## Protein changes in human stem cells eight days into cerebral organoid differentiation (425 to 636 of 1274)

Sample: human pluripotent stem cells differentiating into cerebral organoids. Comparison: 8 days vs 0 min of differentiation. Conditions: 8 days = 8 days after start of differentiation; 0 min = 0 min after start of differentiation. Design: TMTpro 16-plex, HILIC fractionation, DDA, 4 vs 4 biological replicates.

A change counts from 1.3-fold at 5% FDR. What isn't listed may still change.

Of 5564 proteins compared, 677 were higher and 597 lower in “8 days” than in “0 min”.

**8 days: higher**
Homer protein homolog 3 (HOMER3) [Q9NSC5]: 1.7×, 3/3 agree; Histone H3.2 (H3C15) [Q71DI3]: 1.7×, 4/4 agree; Matrix-remodeling-associated protein 7 (MXRA7) [P84157]: 1.7×, 4/4 agree; Neuroligin-3 (NLGN3) [Q9NZ94]: 1.7×, 2/2 agree; Protein Hook homolog 3 (HOOK3) [Q86VS8]: 1.7×, 4/4 agree; Cyclin-dependent kinase 16 (CDK16) [Q00536]: 1.7×, 4/4 agree; Thymidylate synthase (TYMS) [P04818]: 1.7×, 4/4 agree; Ubiquitin domain-containing protein 2 (UBTD2) [Q8WUN7]: 1.7×, 3/3 agree; Sorting nexin-25 (SNX25) [Q9H3E2]: 1.7×, 2/2 agree; Peroxiredoxin-like 2A (PRXL2A) [Q9BRX8]: 1.7×, 4/4 agree; WD repeat-containing protein 54 (WDR54) [Q9H977]: 1.7×, 4/4 agree; Protein PALS1 (PALS1) [Q8N3R9]: 1.7×, 4/4 agree; Heparan-sulfate 6-O-sulfotransferase 2 (HS6ST2) [Q96MM7]: 1.7×, 3/3 agree; CBY1-interacting BAR domain-containing protein 1 (CIBAR1) [A1XBS5]: 1.7×, 3/3 agree; Fructosamine-3-kinase (FN3K) [Q9H479]: 1.7×, 4/4 agree; Protein 4.1 (EPB41) [P11171]: 1.7×, 4/4 agree; Protein sidekick-2 (SDK2) [Q58EX2]: 1.7×, 2/2 agree; TRPM8 channel-associated factor 1 (TCAF1) [Q9Y4C2]: 1.7×, 4/4 agree; Glyoxalase domain-containing protein 4 (GLOD4) [Q9HC38]: 1.7×, 4/4 agree; Astrocytic phosphoprotein PEA-15 (PEA15) [Q15121]: 1.7×, 4/4 agree; Guanidinoacetate N-methyltransferase (GAMT) [Q14353]: 1.7×, 3/3 agree; Protein FAM107B (FAM107B) [Q9H098]: 1.7×, 4/4 agree; Histone H2A type 3 (H2AC25/H2AC7/H2AC4) [Q7L7L0]: 1.7×, 4/4 agree; Palladin (PALLD) [Q8WX93]: 1.7×, 4/4 agree; Mitogen-activated protein kinase 4 (MAPK4) [P31152]: 1.7×, 4/4 agree; Cytoskeleton-associated protein 4 (CKAP4) [Q07065]: 1.7×, 4/4 agree; DnaJ homolog subfamily C member 9 (DNAJC9) [Q8WXX5]: 1.7×, 4/4 agree; FUN14 domain-containing protein 2 (FUNDC2) [Q9BWH2]: 1.7×, 3/3 agree; Acidic leucine-rich nuclear phosphoprotein 32 family member A (ANP32A) [P39687]: 1.7×, 4/4 agree.
Alpha-parvin (PARVA) [Q9NVD7]: 1.7×, 4/4 agree; ADP-ribosylation factor GTPase-activating protein 3 (ARFGAP3) [Q9NP61]: 1.7×, 4/4 agree; Active breakpoint cluster region-related protein (ABR) [Q12979]: 1.7×, 4/4 agree; SH3 domain-binding glutamic acid-rich-like protein 2 (SH3BGRL2) [Q9UJC5]: 1.7×, 2/2 agree; Glutathione S-transferase LANCL1 (LANCL1) [O43813]: 1.7×, 4/4 agree; Vang-like protein 2 (VANGL2) [Q9ULK5]: 1.7×, 4/4 agree; Transcriptional coactivator YAP1 (YAP1) [P46937]: 1.7×, 4/4 agree; Stathmin-2 (STMN2) [Q93045]: 1.7×, 4/4 agree; Vacuolar protein sorting-associated protein 8 homolog (VPS8) [Q8N3P4]: 1.7×, 2/2 agree; Adapter SH3BGRL (SH3BGRL) [O75368]: 1.7×, 4/4 agree; Microtubule-associated protein 1A (MAP1A) [P78559]: 1.7×, 4/4 agree; Mitochondrial adenyl nucleotide antiporter SLC25A23 (SLC25A23/SLC25A25) [Q9BV35]: 1.7×, 3/3 agree; GTP:AMP phosphotransferase AK3, mitochondrial (AK3) [Q9UIJ7]: 1.7×, 4/4 agree; Stathmin (STMN1) [P16949]: 1.7×, 4/4 agree; Histone H1.5 (H1-5) [P16401]: 1.6×, 4/4 agree; Mitochondrial adenyl nucleotide antiporter SLC25A24 (SLC25A24) [Q6NUK1]: 1.6×, 4/4 agree; Guanine nucleotide-binding protein G(s) subunit alpha isoforms short (GNAS) [P63092]: 1.6×, 4/4 agree; N(4)-(beta-N-acetylglucosaminyl)-L-asparaginase (AGA) [P20933]: 1.6×, 2/2 agree; Zinc finger protein 629 (ZNF629) [Q9UEG4]: 1.6×, 3/3 agree; Pre-B-cell leukemia transcription factor 2 (PBX2) [P40425]: 1.6×, 2/2 agree; Beta-1,3-glucosyltransferase (B3GLCT) [Q6Y288]: 1.6×, 2/2 agree; Alpha-1,2-mannosyltransferase ALG9 (ALG9) [Q9H6U8]: 1.6×, 3/3 agree; 1-phosphatidylinositol 4,5-bisphosphate phosphodiesterase delta-1 (PLCD1) [P51178]: 1.6×, 3/3 agree; Heat shock 70 kDa protein 13 (HSPA13) [P48723]: 1.6×, 4/4 agree; Peroxiredoxin-2 (PRDX2) [P32119]: 1.6×, 4/4 agree; B-cell CLL/lymphoma 7 protein family member C (BCL7C) [Q8WUZ0]: 1.6×, 3/3 agree; Methanethiol oxidase (SELENBP1) [Q13228]: 1.6×, 4/4 agree; Protein XRP2 (RP2) [O75695]: 1.6×, 3/3 agree; Rho guanine nucleotide exchange factor 7 (ARHGEF7) [Q14155]: 1.6×, 4/4 agree.
Eukaryotic initiation factor 4A-II (EIF4A2) [Q14240]: 1.6×, 4/4 agree; Heat shock 70 kDa protein 1B (HSPA1B/HSPA1A) [P0DMV9]: 1.6×, 4/4 agree; Plexin-B2 (PLXNB2) [O15031]: 1.6×, 3/3 agree; DCC-interacting protein 13-beta (APPL2) [Q8NEU8]: 1.6×, 3/3 agree; TGF-beta receptor type-1 (TGFBR1) [P36897]: 1.6×, 4/4 agree; GDH/6PGL endoplasmic bifunctional protein (H6PD) [O95479]: 1.6×, 3/3 agree; Histone-lysine N-methyltransferase SMYD3 (SMYD3) [Q9H7B4]: 1.6×, 4/4 agree; Adenosine 5'-monophosphoramidase HINT3 (HINT3) [Q9NQE9]: 1.6×, 2/2 agree; Insulin-like growth factor 2 mRNA-binding protein 2 (IGF2BP2) [Q9Y6M1]: 1.6×, 4/4 agree; ELMO domain-containing protein 2 (ELMOD2) [Q8IZ81]: 1.6×, 4/4 agree; Coronin-1A (CORO1A) [P31146]: 1.6×, 4/4 agree; Dihydropyrimidinase-related protein 2 (DPYSL2) [Q16555]: 1.6×, 4/4 agree; Regulation of nuclear pre-mRNA domain-containing protein 1B (RPRD1B) [Q9NQG5]: 1.6×, 4/4 agree; Protein DPCD (DPCD) [Q9BVM2]: 1.6×, 4/4 agree; STE20-like serine/threonine-protein kinase (SLK) [Q9H2G2]: 1.6×, 4/4 agree; Histone H4 (H4C1) [P62805]: 1.6×, 4/4 agree; Zinc finger protein 512 (ZNF512) [Q96ME7]: 1.6×, 4/4 agree; Centrosomal protein POC5 (POC5) [Q8NA72]: 1.6×, 4/4 agree; Tetratricopeptide repeat protein 33 (TTC33) [Q6PID6]: 1.6×, 2/2 agree; 5'-AMP-activated protein kinase catalytic subunit alpha-2 (PRKAA2) [P54646]: 1.6×, 3/3 agree; RNA-binding protein Musashi homolog 2 (MSI2) [Q96DH6]: 1.6×, 4/4 agree; 17S U2 SnRNP complex component HTATSF1 (HTATSF1) [O43719]: 1.6×, 4/4 agree; Protocadherin alpha-4 (PCDHA4) [Q9UN74]: 1.6×, 3/3 agree; Nuclear ubiquitous casein and cyclin-dependent kinase substrate 1 (NUCKS1) [Q9H1E3]: 1.6×, 4/4 agree; Protein NipSnap homolog 3A (NIPSNAP3A) [Q9UFN0]: 1.6×, 4/4 agree; Fragile X messenger ribonucleoprotein 1 (FMR1) [Q06787]: 1.6×, 4/4 agree; LIM domain-binding protein 1 (LDB1) [Q86U70]: 1.6×, 3/3 agree; Rho-related GTP-binding protein RhoB (RHOB) [P62745]: 1.6×, 4/4 agree; Desmocollin-2 (DSC2) [Q02487]: 1.6×, 4/4 agree.
Receptor-type tyrosine-protein phosphatase F (PTPRF) [P10586]: 1.6×, 4/4 agree; Heterogeneous nuclear ribonucleoprotein U-like protein 2 (HNRNPUL2) [Q1KMD3]: 1.6×, 4/4 agree; Adenosine 5'-monophosphoramidase HINT2 (HINT2) [Q9BX68]: 1.6×, 4/4 agree; Stonin-1 (STON1) [Q9Y6Q2]: 1.6×, 3/3 agree; Ankyrin repeat and MYND domain-containing protein 2 (ANKMY2) [Q8IV38]: 1.6×, 4/4 agree; mRNA-decapping enzyme 1A (DCP1A) [Q9NPI6]: 1.6×, 4/4 agree; Protein canopy homolog 4 (CNPY4) [Q8N129]: 1.6×, 4/4 agree; Cyclin-dependent kinase 8 (CDK8) [P49336]: 1.6×, 2/2 agree; Serine/threonine-protein kinase N2 (PKN2) [Q16513]: 1.6×, 3/3 agree; Serine/threonine-protein phosphatase CPPED1 (CPPED1) [Q9BRF8]: 1.6×, 4/4 agree; Calpain-2 catalytic subunit (CAPN2) [P17655]: 1.6×, 4/4 agree; SWI/SNF complex subunit SMARCC2 (SMARCC2) [Q8TAQ2]: 1.6×, 4/4 agree; E3 ubiquitin-protein ligase makorin-2 (MKRN2) [Q9H000]: 1.6×, 3/3 agree; Palmitoyl-protein thioesterase ABHD10, mitochondrial (ABHD10) [Q9NUJ1]: 1.6×, 4/4 agree; Retinoblastoma-associated protein (RB1) [P06400]: 1.6×, 4/4 agree; Chloride channel CLIC-like protein 1 (CLCC1) [Q96S66]: 1.6×, 3/3 agree; Dehydrogenase/reductase SDR family member 6 (BDH2) [Q9BUT1]: 1.6×, 4/4 agree; TLE family member 5 (TLE5) [Q08117]: 1.6×, 4/4 agree; Methionine-R-sulfoxide reductase B2, mitochondrial (MSRB2) [Q9Y3D2]: 1.6×, 2/2 agree.

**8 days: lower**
FAST kinase domain-containing protein 4 (TBRG4) [Q969Z0]: 1.6×, 4/4 agree; Serine/threonine-protein kinase Chk1 (CHEK1) [O14757]: 1.6×, 4/4 agree; DmX-like protein 1 (DMXL1) [Q9Y485]: 1.6×, 4/4 agree; Glutamine--fructose-6-phosphate aminotransferase [isomerizing] 2 (GFPT2) [O94808]: 1.6×, 4/4 agree; Phosphoenolpyruvate carboxykinase [GTP], mitochondrial (PCK2) [Q16822]: 1.6×, 4/4 agree; Cell division cycle-associated protein 2 (CDCA2) [Q69YH5]: 1.6×, 3/3 agree; Alpha-mannosidase 2 (MAN2A1) [Q16706]: 1.6×, 4/4 agree; Ras-related protein R-Ras2 (RRAS2) [P62070]: 1.6×, 4/4 agree; Synphilin-1 (SNCAIP) [Q9Y6H5]: 1.6×, 3/3 agree; Small nuclear ribonucleoprotein-associated protein N (SNRPN) [P63162]: 1.6×, 4/4 agree; Geminin (GMNN) [O75496]: 1.6×, 4/4 agree; Signal transducer and activator of transcription 3 (STAT3) [P40763]: 1.6×, 4/4 agree; Zinc finger protein 93 (ZNF93) [P35789]: 1.6×, 4/4 agree; Guanine nucleotide-binding protein G(o) subunit alpha (GNAO1) [P09471]: 1.6×, 4/4 agree; Outer kinetochore KNL1 complex subunit ZWINT (ZWINT) [O95229]: 1.6×, 4/4 agree; Cingulin-like protein 1 (CGNL1) [Q0VF96]: 1.6×, 4/4 agree; Desmoplakin (DSP) [P15924]: 1.6×, 4/4 agree; Gamma-taxilin (TXLNG) [Q9NUQ3]: 1.6×, 4/4 agree; Nucleolar protein 14 (NOP14) [P78316]: 1.6×, 4/4 agree; Dual specificity protein kinase TTK (TTK) [P33981]: 1.6×, 4/4 agree; Dihydropyrimidinase-related protein 3 (DPYSL3) [Q14195]: 1.6×, 4/4 agree; ATP-dependent RNA helicase DDX55 (DDX55) [Q8NHQ9]: 1.6×, 4/4 agree; Neuroligin-4, X-linked (NLGN4X/NLGN4Y) [Q8N0W4]: 1.6×, 4/4 agree; Sodium-coupled neutral amino acid symporter 2 (SLC38A2) [Q96QD8]: 1.5×, 4/4 agree; Lipolysis-stimulated lipoprotein receptor (LSR) [Q86X29]: 1.5×, 4/4 agree; Annexin A3 (ANXA3) [P12429]: 1.5×, 4/4 agree; Ras-related protein Rab-3D (RAB3D) [O95716]: 1.5×, 3/3 agree; Calpain-1 catalytic subunit (CAPN1) [P07384]: 1.5×, 4/4 agree; Anillin (ANLN) [Q9NQW6]: 1.5×, 4/4 agree.
Vesicle-associated membrane protein 8 (VAMP8) [Q9BV40]: 1.5×, 4/4 agree; Ribosome biogenesis regulatory protein homolog (RRS1) [Q15050]: 1.5×, 4/4 agree; Transforming acidic coiled-coil-containing protein 3 (TACC3) [Q9Y6A5]: 1.5×, 4/4 agree; Zinc finger protein ZIC 5 (ZIC5) [Q96T25]: 1.5×, 4/4 agree; Zinc finger CCCH-type antiviral protein 1 (ZC3HAV1) [Q7Z2W4]: 1.5×, 4/4 agree; Cyclin-A2 (CCNA2) [P20248]: 1.5×, 4/4 agree; 60 kDa heat shock protein, mitochondrial (HSPD1) [P10809]: 1.5×, 4/4 agree; Pyridoxal-dependent decarboxylase domain-containing protein 1 (PDXDC1) [Q6P996]: 1.5×, 4/4 agree; MKI67 FHA domain-interacting nucleolar phosphoprotein (NIFK) [Q9BYG3]: 1.5×, 4/4 agree; Ubiquitin-like protein ISG15 (ISG15) [P05161]: 1.5×, 4/4 agree; Ribosomal L1 domain-containing protein 1 (RSL1D1) [O76021]: 1.5×, 4/4 agree; Prominin-1 (PROM1) [O43490]: 1.5×, 4/4 agree; Proliferation marker protein Ki-67 (MKI67) [P46013]: 1.5×, 4/4 agree; Ribosome-binding protein 1 (RRBP1) [Q9P2E9]: 1.5×, 4/4 agree; Small EDRK-rich factor 2 (SERF2) [P84101]: 1.5×, 4/4 agree; Uridine phosphorylase 1 (UPP1) [Q16831]: 1.5×, 2/2 agree; Fibroblast growth factor 2 (FGF2) [P09038]: 1.5×, 4/4 agree; Large ribosomal subunit protein eL20 (RPL18A) [Q02543]: 1.5×, 4/4 agree; Epithelial discoidin domain-containing receptor 1 (DDR1) [Q08345]: 1.5×, 4/4 agree; DNA topoisomerase 2-alpha (TOP2A) [P11388]: 1.5×, 4/4 agree; Ras-related protein Rab-3B (RAB3B) [P20337]: 1.5×, 3/3 agree; WD repeat and HMG-box DNA-binding protein 1 (WDHD1) [O75717]: 1.5×, 4/4 agree; Cell division cycle protein 20 homolog (CDC20) [Q12834]: 1.5×, 4/4 agree; Mitochondrial basic amino acids transporter (SLC25A29) [Q8N8R3]: 1.5×, 4/4 agree; Ribosomal RNA-processing protein 7 homolog A (RRP7A) [Q9Y3A4]: 1.5×, 4/4 agree; Cadherin-3 (CDH3) [P22223]: 1.5×, 4/4 agree; SRA stem-loop-interacting RNA-binding protein, mitochondrial (SLIRP) [Q9GZT3]: 1.5×, 4/4 agree; Microtubule nucleation factor SSNA1 (SSNA1) [O43805]: 1.5×, 4/4 agree; Lipopolysaccharide-responsive and beige-like anchor protein (LRBA) [P50851]: 1.5×, 4/4 agree.
Leucine-rich PPR motif-containing protein, mitochondrial (LRPPRC) [P42704]: 1.5×, 4/4 agree; Fermitin family homolog 2 (FERMT2) [Q96AC1]: 1.5×, 4/4 agree; V-type proton ATPase 116 kDa subunit a 2 (ATP6V0A2) [Q9Y487]: 1.5×, 4/4 agree; Alkaline phosphatase, tissue-nonspecific isozyme (ALPL) [P05186]: 1.5×, 4/4 agree; 2-hydroxyacyl-CoA lyase 1 (HACL1) [Q9UJ83]: 1.5×, 4/4 agree; Protein lin-28 homolog A (LIN28A) [Q9H9Z2]: 1.5×, 4/4 agree; 10 kDa heat shock protein, mitochondrial (HSPE1) [P61604]: 1.5×, 4/4 agree; Rho GTPase-activating protein 11A (ARHGAP11A) [Q6P4F7]: 1.5×, 3/3 agree; Polyhomeotic-like protein 1 (PHC1) [P78364]: 1.5×, 3/3 agree; UDP-glucuronosyltransferase 3A2 (UGT3A2) [Q3SY77]: 1.5×, 3/3 agree; Nucleolar protein 16 (NOP16) [Q9Y3C1]: 1.5×, 4/4 agree; Glycogenin-1 (GYG1) [P46976]: 1.5×, 4/4 agree; HEAT repeat-containing protein 1 (HEATR1) [Q9H583]: 1.5×, 4/4 agree; Mid1-interacting protein 1 (MID1IP1) [Q9NPA3]: 1.5×, 4/4 agree; Protein MAK16 homolog (MAK16) [Q9BXY0]: 1.5×, 4/4 agree; Complement component 1 Q subcomponent-binding protein, mitochondrial (C1QBP) [Q07021]: 1.5×, 4/4 agree; Protein Mis18-alpha (MIS18A) [Q9NYP9]: 1.5×, 4/4 agree; Small conductance calcium-activated potassium channel protein 3 (KCNN3) [Q9UGI6]: 1.5×, 2/2 agree; Shugoshin 1 (SGO1) [Q5FBB7]: 1.5×, 3/3 agree; Deoxyribonuclease-2-alpha (DNASE2) [O00115]: 1.5×, 4/4 agree; Small subunit processome component 20 homolog (UTP20) [O75691]: 1.5×, 4/4 agree; Nucleolar complex protein 2 homolog (NOC2L) [Q9Y3T9]: 1.5×, 4/4 agree; Isocitrate dehydrogenase [NADP] cytoplasmic (IDH1) [O75874]: 1.5×, 4/4 agree; Stearoyl-CoA desaturase (SCD) [O00767]: 1.5×, 4/4 agree; Multifunctional protein CAD (CAD) [P27708]: 1.5×, 4/4 agree; Short/branched chain specific acyl-CoA dehydrogenase, mitochondrial (ACADSB) [P45954]: 1.5×, 4/4 agree; Annexin A11 (ANXA11) [P50995]: 1.5×, 4/4 agree; Macrophage-capping protein (CAPG) [P40121]: 1.5×, 4/4 agree; Beta-galactoside alpha-2,6-sialyltransferase 1 (ST6GAL1) [P15907]: 1.5×, 2/2 agree.
Transaldolase (TALDO1) [P37837]: 1.5×, 4/4 agree; Squalene monooxygenase (SQLE) [Q14534]: 1.5×, 4/4 agree; Thiosulfate:glutathione sulfurtransferase (TSTD1) [Q8NFU3]: 1.5×, 4/4 agree; Kinesin-like protein KIF20B (KIF20B) [Q96Q89]: 1.5×, 4/4 agree; Calponin-2 (CNN2) [Q99439]: 1.5×, 4/4 agree; Inosine-5'-monophosphate dehydrogenase 2 (IMPDH2) [P12268]: 1.5×, 4/4 agree; Protein Jumonji (JARID2) [Q92833]: 1.5×, 4/4 agree; Protein dpy-30 homolog (DPY30) [Q9C005]: 1.5×, 4/4 agree; Transcription factor BTF3 (BTF3) [P20290]: 1.5×, 4/4 agree; ATP-dependent 6-phosphofructokinase, platelet type (PFKP) [Q01813]: 1.5×, 4/4 agree; Visinin-like protein 1 (VSNL1) [P62760]: 1.5×, 4/4 agree; Protein phosphatase 1B (PPM1B) [O75688]: 1.5×, 4/4 agree; Serine/threonine-protein kinase greatwall (MASTL) [Q96GX5]: 1.5×, 3/3 agree; Ubiquitin carboxyl-terminal hydrolase 9X (USP9X) [Q93008]: 1.5×, 4/4 agree; Cell division cycle-associated 7-like protein (CDCA7L) [Q96GN5]: 1.5×, 4/4 agree; Synaptosomal-associated protein 23 (SNAP23) [O00161]: 1.5×, 4/4 agree; Sideroflexin-5 (SFXN5) [Q8TD22]: 1.5×, 4/4 agree; Phosphomannomutase 2 (PMM2) [O15305]: 1.4×, 4/4 agree; Coiled-coil domain-containing protein 18 (CCDC18) [Q5T9S5]: 1.4×, 4/4 agree.